**Cricetulus griseus I79_009515 (1-phosphatidylinositol 4-kinase) [G3HFZ6]**

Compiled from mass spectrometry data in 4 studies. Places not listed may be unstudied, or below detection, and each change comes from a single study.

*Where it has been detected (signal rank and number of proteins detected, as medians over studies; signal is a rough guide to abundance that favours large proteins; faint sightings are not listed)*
* CHO-K1GS cells | rank 1400 of 4700 (1 study)
* CHO-K1 cells | rank 1700 of 4400 (3 studies, 1400 to 2100)

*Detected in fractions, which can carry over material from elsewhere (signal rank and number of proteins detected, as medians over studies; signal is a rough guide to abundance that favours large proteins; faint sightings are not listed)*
* CHO cells, subcellular fractions pooled | rank 1000 of 4600 (1 study)